AT4g38500/F20M13_60 (AT4G38500.1) in Arabidopsis thaliana

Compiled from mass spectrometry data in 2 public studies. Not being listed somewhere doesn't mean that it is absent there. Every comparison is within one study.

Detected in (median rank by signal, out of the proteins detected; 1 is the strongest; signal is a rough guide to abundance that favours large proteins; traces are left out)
• whole plant | #7300 of 10000 (1 study)

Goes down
• seeds of Arabidopsis thaliana accession Col-0 | imbibed (48 h) vs after-ripened seeds, monosomal fraction | 6.1-fold (n=3)
• seeds of Arabidopsis thaliana accession Cvi-0 | imbibed (48 h) vs after-ripened seeds, monosomal fraction | 6.4-fold (n=3)